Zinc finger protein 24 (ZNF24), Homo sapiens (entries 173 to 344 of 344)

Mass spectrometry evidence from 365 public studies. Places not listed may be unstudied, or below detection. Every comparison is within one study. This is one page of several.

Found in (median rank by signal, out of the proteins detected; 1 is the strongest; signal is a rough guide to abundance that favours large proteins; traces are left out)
- COR-L24 cells — rank 4900 of 8500 (1 study)
- LX-2 cells — rank 4500 of 7300 (2 studies, 4300 to 4700)
- HepG2 cells — rank 4800 of 8200 (8 studies, middle half 3900 to 5400)
- CD8+ CAR-T cells — rank 4200 of 6400 (1 study)
- differentiated neural progenitor cells — rank 4100 of 5900 (1 study)
- Calu-3 cells (Homo sapiens with Severe acute respiratory syndrome coronavirus 2) — rank 4600 of 7500 (2 studies)
- N/TERT-1 keratinocytes — rank 4500 of 6900 (1 study)
- HT-29 cells — rank 4900 of 8300 (4 studies, 3200 to 6100)
- A549 cells — rank 4800 of 8000 (6 studies, 2700 to 6100)
- KM12C cells — rank 4500 of 6800 (1 study)
- OV231 cells — rank 4600 of 7200 (1 study)
- OVCAR-8 cells — rank 4500 of 6600 (1 study)
- bone marrow mesenchymal stem cells — rank 4600 of 7100 (1 study)
- H441 cells — rank 4800 of 7600 (1 study)
- NCI-H929 cells — rank 5100 of 8500 (1 study)
- PC-3 cells — rank 5100 of 8300 (2 studies, 4400 to 5800)
- Huh7 cells (Homo sapiens with MERS coronavirus) — rank 4600 of 6900 (1 study)
- Caco-2 cells (Homo sapiens with Severe acute respiratory syndrome coronavirus 2) — rank 4800 of 7400 (1 study)
- KM12SM cells — rank 4600 of 6700 (1 study)
- BLM cells — rank 5000 of 7700 (1 study)
- Flp-In 293 cells — rank 5000 of 7700 (1 study)
- Caco-2 cells — rank 4900 of 7400 (1 study)
- foreskin fibroblasts — rank 5500 of 9000 (1 study)
- metastatic pancreatic ductal adenocarcinoma tumor — rank 4800 of 7000 (1 study)
- 1321N1 cells — rank 6000 of 11000 (1 study)
- MDA-MB-231 cells — rank 5600 of 9300 (5 studies, 4200 to 6100)
- glioma stem cells — rank 5400 of 8500 (2 studies, 4300 to 6500)
- MEL202 R625G-DEG cells — rank 5300 of 7900 (1 study)
- urothelial cells (Homo sapiens with BK polyomavirus) — rank 5100 of 7500 (1 study)
- kidney tubular epithelial cells — rank 5700 of 9200 (1 study)
- urothelial cells — rank 5200 of 7500 (1 study)
- NCI-H1975 cells — rank 5400 of 7900 (1 study)
- HEK293 Flp-In cells — rank 5600 of 8400 (1 study)
- A431 cells — rank 5400 of 7900 (1 study)
- head and neck squamous cell carcinoma tumor — rank 6100 of 9200 (1 study)
- HaCaT cells — rank 6000 of 9000 (2 studies, 5300 to 6700)
- ovarian tumor — rank 6200 of 8900 (1 study)

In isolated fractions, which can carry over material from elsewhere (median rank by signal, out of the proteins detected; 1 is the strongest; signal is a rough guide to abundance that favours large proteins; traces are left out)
- HL-60 cells, nucleus — rank 460 of 1900 (1 study)
- HEK293 cells, Sarkosyl-soluble fraction — rank 860 of 3300 (1 study)
- HEK293T cells, microsomes — rank 1200 of 5600 (1 study)
- HCT116 cells, nucleus — rank 1100 of 4700 (1 study)
- HEK293 cells, nucleoplasm — rank 1000 of 4000 (1 study)
- HEK293F cells, nucleus — rank 1300 of 5100 (1 study)

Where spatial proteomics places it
- nucleus — NCI-H1975 cells, NCI-H2009 cells, NCI-H727 cells, HEK293 cells, U2OS cells

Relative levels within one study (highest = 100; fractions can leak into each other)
- prostate cancer cell lines 100, autonomic ganglia cancer cell lines 82, haematopoietic and lymphoid cancer cell lines 72, skin cancer cell lines 62, down to kidney cancer cell lines 29
- HCC1569 cells 100, HCC1187 cells 84, MCF7 cells 79, SK-BR-3 cells 79, down to HCC1937 cells 44
- HCC1143 cells 100, HCC1419 cells 69, CAL-51 cells 69, MCF7 cells 68, down to BT-20 cells 38
- embryoid bodies 100, embryonic stem cells 87, foreskin fibroblasts 56
- MHH-CALL-2 cells 100, COG-LL-394h cells 85, Kasumi-9 cells 79, LC4-1 cells 76, down to CCRF-SB cells 43
- KYSE-270 cells 100, TT cells 71, COR-L24 cells 31
- HEK293T cells 100, Jurkat cells 64, SK-N-AS cells 52, CAL-33 cells 22
- SK-MEL-2 cells 100, K562 cells 86, MCF7 cells 70, SK-MEL-147 cells 67, down to NCI-H2030 cells 27
- fractions of neural stem cells: nucleus 100, whole 30, cytosol 11
- fractions of HEK293T cells: whole 100, microsomes 84, REEP5-positive ER membrane vesicles 54

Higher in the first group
- 22Rv1 prostate cancer cells vs benign RWPE-1 cells, both in MEM, in human 22Rv1 prostate cancer cells vs human RWPE-1 benign prostate epithelial cells: 3.8× (n=3)
- NS1 G184R vs NS1 G184 virus (dsRNA-binding mutant, F103/M106 background), in human A549 cells: quantified only in dsRBD mutant FM G184R (n=6)
- HIV-1 and SARS-CoV-2 co-infection vs mock, in primary human brain astrocytes cultured from healthy cortical tissue: 1.4× (n=3)
- menadione vs untreated, in human DU145 prostate cancer cells: 1.5× (n=4)
- BRG1 knockout after 8 months vs early time point, in human HCT116 colorectal cancer cells: 1.5× (n=2)
- CB039 (24 h) vs DMSO, in human HCT-116 colon cancer cells: 1.6× (n=4)
- CB093 (24 h) vs DMSO, in human HCT-116 colon cancer cells: 2× (n=4)
- chronic heat stress 39 °C for 1 day vs 37 °C, wild type, in human HEK293T cells: 1.8× (n=3)
- cysteine-free medium vs complete medium (24 h), in human HEK293T cells: 1.9× (n=4)
- MG132 (from 2 h after infection) vs no MG132, in vaccinia virus infection at 12 h, in human HFFF-TERT fibroblasts: 1.4× (n=3)
- Torin2 (24 h) vs DMSO, in human HMC3 microglial cells: 1.6× (n=3)
- elesclomol with CuCl2 vs vehicle (DMSO), in human HT-1080 fibrosarcoma cells: 1.5× (n=3)
- 50 µM mitragynine (24 h) vs DMSO vehicle, in human HT-29 colorectal adenocarcinoma cells: 1.9× (n=5)
- 8 uM Bortezomib (4 h) vs untreated, senescent cells, in human IMR90 lung fibroblasts: 1.6× (n=4)
- iPSC 201B7 vs parental dermal fibroblasts, in human induced pluripotent stem cells 201B7 vs human dermal fibroblasts HDF1388 in culture: 4.7× (n=3)
- day 4 of differentiation vs day 0 iPSCs, in human Ff-I01 iPSCs differentiated into hepatocyte-like cells in 2D culture: 1.9× (n=2)
- day 7 of differentiation vs day 0 iPSCs, in human Ff-I01 iPSCs differentiated into hepatocyte-like cells in 2D culture: 2.2× (n=3)
- LNCaP prostate cancer cells vs benign RWPE-1 cells, both in MEM, in human LNCaP prostate cancer cells vs human RWPE-1 benign prostate epithelial cells: 2.8× (n=3)
- large cell neuroendocrine carcinoma vs adenocarcinoma, in early-stage non-small cell lung cancer tumours: 1.5× (n=10)
- co-culture with neural progenitor cells vs spheroids alone, in human MCF-7 breast cancer cells FACS-sorted from 3D spheroids: 2.4× (n=4)
- 8 days vs 0 min of differentiation, in human pluripotent stem cells differentiating into cerebral organoids: 1.3× (n=4)

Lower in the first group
- 6 Gy irradiation (48 h) vs untreated, in PBRM1 knockout cells, in human 1BR3-hTERT immortalized fibroblasts: 2.2× (n=2)
- bleomycin (60 ug/mL, 72 h) vs DMSO control, in human A549 lung adenocarcinoma cells: 1.8× (n=5)
- SARS-CoV-2 infection (24 h) vs mock, in human A549-ACE2 cells: 1.7× (n=4)
- EBV infection (4 days) vs uninfected, in primary B cells isolated from human peripheral blood and cultured: 1.9× (n=3)
- EBV infection (7 days) vs uninfected, in primary B cells isolated from human peripheral blood and cultured: 2.2× (n=3)
- EBV infection (14 days) vs uninfected, in primary B cells isolated from human peripheral blood and cultured: 2.5× (n=3)
- EBV infection (28 days) vs uninfected, in primary B cells isolated from human peripheral blood and cultured: 2.5× (n=3)
- prototypic OROV BeAn infection vs mock, in brain organoids derived from human induced pluripotent stem cells: 1.7× (n=3)
- cortical organoids (IDMA medium) vs undifferentiated iPSCs, in 10-week cortical organoids differentiated from human induced pluripotent stem cells vs human induced pluripotent stem cells (UCLiOO017-A-1 line): 4.2× (n=3)
- embryoid body differentiation vs undifferentiated stem cells, in embryoid bodies differentiated from human HS980 embryonic stem cells vs human HS980 embryonic stem cells: 1.4× (n=3)
- 5 µM FRB44 vs untreated, in patient-derived GNS166 glioma stem cells cultured as adherent neural stem cell cultures: 2.6× (n=4)
- 5 µM FRB56 vs untreated, in patient-derived GNS166 glioma stem cells cultured as adherent neural stem cell cultures: 2.4× (n=4)
- CSC-enriched spheroids in serum-free 3D culture vs adherent parental cells in serum-containing medium, in human HCT116 colorectal cancer cells: 2.3× (n=3)
- LYSET knockout vs wild type, in lysosomes purified from human HEK293T cells: 2.5× (n=3)
- MARCHF6 knockout vs non-targeting control, in human HEK293T cells: 1.5× (n=3)
- 14 days on 3D PDMS scaffolds vs day 0, in CD34-positive hematopoietic stem cells from mobilized peripheral blood of healthy donors, expanded in vitro: 2× (n=4)
- venetoclax-azacitidine resistant subline vs parental, in human HL-60 acute myeloid leukemia cells: 1.6× (n=4)
- CD44 siRNA knockdown vs control, in human Hs578T breast cancer cells: 1.5× (n=3)
- replicative senescent vs proliferative, in NP-40-insoluble fraction of human IMR90 lung fibroblasts: 1.6× (n=4)
- replicative senescent vs proliferative, in total lysate of human IMR90 lung fibroblasts: 2.2× (n=4)
- Inflachromene (5 days) vs untreated, in proliferative early-passage human IMR90 lung fibroblasts: 3× (n=3)
- induced hepatocytes vs iPSCs, both control, in induced hepatocytes differentiated from human iPSCs in culture vs human induced pluripotent stem cells: 2× (n=5)
- day 1 vs day 0 of neuronal differentiation, in H9 human embryonic stem cells differentiating into induced neurons by NGN2 induction: 1.3× (n=2)
- ATG12 knockout vs wild type, in human H9 embryonic stem cell-derived induced neurons at day 20 of differentiation: 1.4× (n=4)
- day 10 of neuronal differentiation vs undifferentiated iPSCs, in human KOLF2.1J iPSCs differentiated into neurons in culture: 1.6× (n=5)
- day 14 of neuronal differentiation vs undifferentiated iPSCs, in human KOLF2.1J iPSCs differentiated into neurons in culture: 1.7× (n=5)
- day 21 of neuronal differentiation vs undifferentiated iPSCs, in human KOLF2.1J iPSCs differentiated into neurons in culture: 2.1× (n=5)
- day 13 of differentiation vs day 0 iPSCs, in human Ff-I01 iPSCs differentiated into hepatocyte-like cells in 2D culture: 1.6× (n=3)
- day 21 of differentiation vs day 0 iPSCs, in human Ff-I01 iPSCs differentiated into hepatocyte-like cells in 2D culture: 1.8× (n=3)
- chronic BRAF-inhibitor resistant vs parental, both DMSO-treated, in human K029A melanoma cells: 1.6× (n=3)
- ATP6V1E1 knockdown vs non-targeting control, in lysosomes isolated by Lyso-IP from human K562 CRISPRi cells (total lysosomal extract): 2.5× (n=3)
- imatinib-resistant ImR vs parental K562, both drug-free, in human K562 chronic myeloid leukemia cells and their imatinib-resistant derivative ImR: 2.2× (n=4)
- 10-fold excess cysteine vs complete medium (24 h), in human K562 cells: 1.6× (n=4)
- day 15 of differentiation vs day 0, wild type, in human LUHMES cells differentiated towards neurons in culture: 1.6× (n=3)
- long-term estrogen-deprived (LTED) vs parental, both serum-starved and unstimulated, in human MCF7 breast cancer cells: 1.6× (n=3)
- palbociclib (7 days) vs DMSO, in serum-containing medium, in human MDA-MB-231 breast cancer cells: 1.7× (n=2)
- palbociclib (7 days) vs DMSO, serum-free medium for the last 24 h, in human MDA-MB-231 breast cancer cells: 1.8× (n=3)
- 100 nM crenolanib vs DMSO control, in human MOLM-14 acute myeloid leukemia cells: 1.3× (n=3)
- crenolanib plus HPI-1 combination vs DMSO control, in human MOLM-14 acute myeloid leukemia cells: 1.4× (n=3)
- doxycycline-induced CDS2 knockout vs DMSO vehicle, in human OMM2.5 uveal melanoma cells expressing Cas9 with a doxycycline-inducible CDS2 sgRNA: 1.5× (n=3)
- wheldone (1 µM, 24 h) vs DMSO, in human OV231 ovarian cancer cells: 1.6× (n=3)
- 5 uM brequinar (7 days) vs DMSO, in human PaTu-8902 pancreatic cancer cells: 1.5× (n=3)
- day 18 vs day 0 of neuronal induction, 2D culture, in human ReNcell neural stem cells differentiated into neurons: 1.5× (n=2)
- day 3 vs day 0 of neuronal induction, 3D culture, in human ReNcell neural stem cells differentiated into neurons: 1.4× (n=2)
- day 8 vs day 0 of neuronal induction, 3D culture, in human ReNcell neural stem cells differentiated into neurons: 1.4× (n=2)
- day 18 vs day 0 of neuronal induction, 3D culture, in human ReNcell neural stem cells differentiated into neurons: 1.4× (n=2)
- 10 µM TBBPA vs DMSO (8 days), in in vitro differentiated human SGBS adipocytes: 2.5× (n=4)
- 10 µM TBBPS vs DMSO (8 days), in in vitro differentiated human SGBS adipocytes: 2× (n=4)
- FT671 vs DMSO, undifferentiated, in human SH-SY5Y neuroblastoma cells: 1.6× (n=3)
- differentiation for 10 days vs undifferentiated, wild type, in human SH-SY5Y neuroblastoma cells: 1.6× (n=3)
- 10-fold excess cysteine vs complete medium (24 h), in human SKBR3 cells: 1.9× (n=3)
- PMA-differentiated M0 macrophages vs undifferentiated THP-1 monocytes, in PMA-differentiated human THP-1 macrophages vs human THP-1 cells: 1.7× (n=3)
- Nutlin-3a (24 h) vs DMSO, in parental cells, in human U2OS osteosarcoma cells: 1.6× (n=10)
- Nutlin-3a (24 h) vs DMSO, in RFX7 knock-out cells, in human U2OS osteosarcoma cells: 1.5× (n=10)
- H2O2 (20 min) vs untreated, in chromatin fraction of human U2OS cells: 1.8× (n=4)
- TBXT-inhibiting DARPin D4 vs control DARPin E3_5, both with non-targeting sgRNA, in human UM-Chor1 chordoma cells expressing Cas9: 1.7× (n=3)
- TBXT-inhibiting DARPin D4 vs control DARPin E3_5, both with IGFBP3 knockout, in human UM-Chor1 chordoma cells expressing Cas9: 1.6× (n=3)
- etoposide-resistant WERI-ETOR vs parental WERI-RB1, in human WERI-RB1 retinoblastoma cells: 1.5× (n=5)

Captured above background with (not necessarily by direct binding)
- BirA*-GR pull-down vs BirA* alone, both with dexamethasone, in BioID streptavidin pull-downs of BirA*-GR from human Flp-In T-REx 293 cells vs streptavidin pull-downs of BirA* control from human Flp-In T-REx 293 cells: 430× (n=2)
- anti-p62 immunoprecipitation vs IgG control, trisomy 13 cells with bafilomycin A1, in immunoprecipitates from human HCT116 colon carcinoma cells: 2.2× (n=4)
- wild-type iRhom2-3xHA pull-down vs GFP control, in anti-HA immunoprecipitates from human HEK293 cells stably expressing GFP or HA-tagged mouse iRhom2: 7.3× (n=3)
- EYA4-APEX vs cytosolic APEX, in APEX proximity-labelling streptavidin pull-downs from human HEK293 cells expressing mu-opioid receptor: 4.6× (n=3)
- full-length RNPS1-TurboID vs NLS-TurboID control, in streptavidin pull-downs of biotinylated proteins from human HEK293 Flp-In T-REx cells expressing FLAG-TurboID constructs: 2.2× (n=4)
- full-length RNPS1-UltraID vs NLS-UltraID control, in streptavidin pull-downs of biotinylated proteins from human HEK293 Flp-In T-REx cells expressing Myc-UltraID constructs: quantified only in RNPS1 full-length (n=4)
- EPOP wild-type pull-down vs GFP alone, in anti-FLAG pull-downs from human HEK293 cells stably expressing FLAG-HA-EPOP vs anti-FLAG pull-downs from human HEK293 cells stably expressing FLAG-HA-GFP: 3.3× (n=4)
- EPOP L40A pull-down vs GFP alone, in anti-FLAG pull-downs from human HEK293 cells stably expressing FLAG-HA-EPOP vs anti-FLAG pull-downs from human HEK293 cells stably expressing FLAG-HA-GFP: 2.9× (n=4)
- FAME immunoprecipitation vs negative control immunoprecipitation, in immunoprecipitates from human HEK293 cells expressing mouse FAME: 3.9× (n=6)
- eGFP-FAN1 pull-down vs parental cells without GFP-FAN1, in GFP-Trap pull-downs from nuclear-enriched extracts of human HEK293 Flp-In T-REx cells: quantified only in eGFP-FAN1 bait (n=4)
- anti-CCT3 IP vs mock IgG IP, cytoplasmic fraction, in pull-downs from the cytoplasmic fraction of DSP-crosslinked human HEK293-F cells: quantified only in cytoplasm CCT3 (n=4)
- anti-CCT3 IP vs mock IgG IP, nuclear fraction, in pull-downs from the nuclear fraction of DSP-crosslinked human HEK293-F cells: quantified only in nucleus CCT3 (n=4)
- FLAG-SCRIB pull-down vs control pull-down, in anti-FLAG pull-downs from human HEK293T cells: 160× (n=9)
- N-terminal BirA-PAX3-FOXO1 proximity labelling vs BirA alone, in streptavidin pull-downs of biotinylated proteins from human HEK293T cells: 7.1× (n=4)
- C-terminal BirA-PAX3-FOXO1 proximity labelling vs BirA alone, in streptavidin pull-downs of biotinylated proteins from human HEK293T cells: 3.5× (n=4)
- ZNF746 miniTurbo pull-down (DMSO) vs NLS-miniTurbo control, in streptavidin pull-downs of biotinylated proteins from human HEK293T cells expressing miniTurbo fusions: 2.9× (n=3)
- Af1521 beads vs empty beads, with wild-type PARP14 expressed, in Af1521 macrodomain pull-downs from human HEK293T cells expressing YFP-PARP14 vs empty control-bead pull-downs from human HEK293T cells expressing YFP-PARP14: 4.1× (n=5, technical repeats)
- Af1521 beads vs empty beads, with macrodomain 1 mutant PARP14 expressed, in Af1521 macrodomain pull-downs from human HEK293T cells expressing YFP-PARP14 vs empty control-bead pull-downs from human HEK293T cells expressing YFP-PARP14: 4.8× (n=5, technical repeats)
- APEX2-lamin A fusion vs free APEX2, in streptavidin pull-downs of biotinylated proteins from live human HEK293T cells expressing APEX2 constructs: 2.1× (n=4)
- MBD3-3xFLAG pull-down vs untagged control pull-down, in anti-FLAG pull-downs from nuclear extract of human induced pluripotent stem cells: 5.4× (n=3)
- MYB ChIP vs IgG ChIP, both dTAG-treated, in ChIP pull-downs of crosslinked chromatin from human Jurkat cells: 3.6× (n=4)
- ARNTL pull-down vs IgG, cells in FBS, in RIME pull-downs from human LNCaP prostate cancer cells: 2.3× (n=4)
- TRIM24 pull-down vs IgG, in RIME pull-downs from human MCF-7 cells: quantified only in MCF-7 TRIM24 (n=4)
- C/EBPα p42-BirA vs BirA alone, in neutravidin pull-downs of biotinylated proteins from human NB4 cells expressing BirA ligase: 4.8× (n=8)
- C/EBPα p30-BirA vs BirA alone, in neutravidin pull-downs of biotinylated proteins from human NB4 cells expressing BirA ligase: 4.9× (n=4)
- TurboID-TRIM52 pull-down vs TurboID-EGFP pull-down, both untreated, in streptavidin pull-downs of biotinylated proteins from human RKO cells expressing TurboID-TRIM52 vs streptavidin pull-downs of biotinylated proteins from human RKO cells expressing TurboID-EGFP: 3.1× (n=3)
- TurboID-TRIM52 pull-down vs TurboID-EGFP pull-down, both with epoxomicin, in streptavidin pull-downs of biotinylated proteins from human RKO cells expressing TurboID-TRIM52 vs streptavidin pull-downs of biotinylated proteins from human RKO cells expressing TurboID-EGFP: 3× (n=3)
- double-stranded ISD vs single-stranded ISD DNA, in nucleic acid affinity pull-downs from lysates of human THP-1 cells: quantified only in dsISD DNA (n=3)
- RNF4-TULIP2 pull-down vs RNF4-TULIP2-ΔGG pull-down, in Ni-NTA pull-downs of RNF4-TULIP2 constructs from human U2OS cells: quantified only in RNF4-TULIP2 (n=2)
- TurboID-Δ133p53β pull-down vs TurboID alone, in streptavidin pull-downs from human U2OS Flp-In T-REx cells expressing TurboID fusions, induced with tetracycline for 24 h: quantified only in Δ133p53β (n=3)

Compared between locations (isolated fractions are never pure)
- foreskin fibroblasts vs H9 embryonic stem cells, in Homo sapiens: 1.6× lower (n=3)
- nuclear fraction vs cytoplasmic fraction, in Homo sapiens HEK293F cells: 6.2× higher (n=4)
- nucleus vs whole cell input, in human neural stem cells: 3.1× higher (n=4)
- nucleus vs cytosol, in human neural stem cells: 7.8× higher (n=4)
- PC3 vs 22RV1 cells, both vehicle controls in full medium, in Homo sapiens: 6.1× lower (n=2)

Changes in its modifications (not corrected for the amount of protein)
- K277 acetylation (P17028): HDAC3 knockout with catalytically inactive HDAC3 vs wild type, in human HAP1 cells: 1.3× higher (n=3)
- K333 acetylation (P17028): MS-275 (3 µM, 24 h) vs untreated, in human HAP1 cells: 1.3× lower (n=3)
- S38 phosphorylation (P17028): 4 days vs 0 min of differentiation, in human pluripotent stem cells differentiating into cerebral organoids: 1.5× higher (n=4)
- S38 phosphorylation (P17028): 8 days vs 0 min of differentiation, in human pluripotent stem cells differentiating into cerebral organoids: 1.7× higher (n=4)